== Angiotensin-converting enzyme (Ance-5) in Drosophila melanogaster ==

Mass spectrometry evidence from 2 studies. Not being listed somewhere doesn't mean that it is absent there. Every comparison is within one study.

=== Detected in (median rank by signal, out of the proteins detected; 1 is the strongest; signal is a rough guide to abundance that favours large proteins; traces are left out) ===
  larva — #3500 of 5000 (1 study)
  prepupa — #4500 of 6900 (1 study)

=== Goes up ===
  salm knockdown vs wild type [indirect flight muscles of adult Drosophila melanogaster]: 4.9× (n=2)